**LOC100809289 (Vacuolar protein sorting-associated protein 35), Glycine max**

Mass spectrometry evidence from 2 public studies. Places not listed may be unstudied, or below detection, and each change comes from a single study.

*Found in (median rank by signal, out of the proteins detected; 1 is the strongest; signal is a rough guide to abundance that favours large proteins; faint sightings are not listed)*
root  rank 3800 of 5500 (1 study)
leaf  rank 4500 of 7200 (1 study)

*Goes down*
flooding (2 days) vs non-flooded, in mutant line, in roots including hypocotyl of 4-day-old soybean seedlings, flooding-tolerant mutant line: 3.5x (n=3)